Ankyrin repeat-containing protein YIL001W (YIL001W), Saccharomyces cerevisiae [P40560]

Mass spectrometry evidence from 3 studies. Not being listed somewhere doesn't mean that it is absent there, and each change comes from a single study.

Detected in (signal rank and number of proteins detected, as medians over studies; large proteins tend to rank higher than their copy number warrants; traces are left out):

cultured cells; no. 2700 of 3900 (1 study)

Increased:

tunicamycin (4 h) vs untreated [wild-type Saccharomyces cerevisiae cells grown in SCD medium]: quantified only in WT tunicamycin 4 h (n=4)
2 ug/ml tunicamycin (3 h) vs untreated [whole-cell homogenate of Saccharomyces cerevisiae (strain SSY122) cells grown in SCD medium]: quantified only in tunicamycin (n=3)